Rhodotorula toruloides Aldehyde Dehydrogenase (RHTO_01654) [M7XCS9]

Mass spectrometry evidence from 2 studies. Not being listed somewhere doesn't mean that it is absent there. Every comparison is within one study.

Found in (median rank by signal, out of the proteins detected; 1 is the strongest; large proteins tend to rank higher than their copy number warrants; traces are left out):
- cultured cells — #1200 of 3000 (2 studies, 830 to 1600)

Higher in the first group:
- Rhodotorula toruloides CBS 14 cells grown in batch bioreactor cultures under nitrogen limitation; xylose vs glucose as sole carbon source: 2-fold (n=3)

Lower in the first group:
- Rhodotorula toruloides cells grown on xylose in batch bioreactors; 120 h stationary phase vs 48 h exponential phase: 1.6-fold (n=3)
- Rhodotorula toruloides cells grown on xylose in batch bioreactors; 168 h late stationary phase vs 48 h exponential phase: 1.8-fold (n=3)